**RGD1566403 protein (Tmem181) in Rattus norvegicus**

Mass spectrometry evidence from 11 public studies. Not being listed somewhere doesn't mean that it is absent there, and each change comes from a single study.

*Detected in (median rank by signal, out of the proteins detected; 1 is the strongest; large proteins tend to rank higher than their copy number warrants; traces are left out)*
• cultured neuronal cells — rank 2100 of 6300 (1 study)
• bone marrow mesenchymal stromal cells — rank 3200 of 7300 (1 study)
• INS-1E cells — rank 4200 of 10000 (1 study)
• submandibular gland — rank 3000 of 4700 (1 study)
• neurointermediate lobe of pituitary — rank 3800 of 7300 (2 studies, 3300 to 4400)
• hippocampus — rank 5300 of 8000 (3 studies, 3500 to 6100)

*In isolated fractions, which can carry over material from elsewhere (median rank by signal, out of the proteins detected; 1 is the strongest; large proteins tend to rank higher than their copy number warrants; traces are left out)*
• cortical neurons, cell surface — rank 220 of 830 (1 study)
• INS-1E cells, membranes — rank 2300 of 9300 (1 study)

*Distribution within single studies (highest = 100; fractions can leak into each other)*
• fractions of INS-1E cells: membranes 100, whole 42, nucleus 22, cytoplasm 5

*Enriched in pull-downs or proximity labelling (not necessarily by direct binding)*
• streptavidin pull-downs of pacSph-labelled sphingolipid-protein complexes from Sgpl1-knockout rat Ins1E cells; UV crosslinking vs no UV, after pacSph labelling: 8.1-fold (n=4, technical repeats)

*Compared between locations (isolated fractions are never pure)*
• Rattus norvegicus INS-1E cells; cytoplasm vs total lysate: 9.6-fold lower (n=3)
• Rattus norvegicus INS-1E cells; membrane fraction vs total lysate: 2-fold higher (n=3)
• Rattus norvegicus INS-1E cells; nucleus vs total lysate: 2-fold lower (n=3)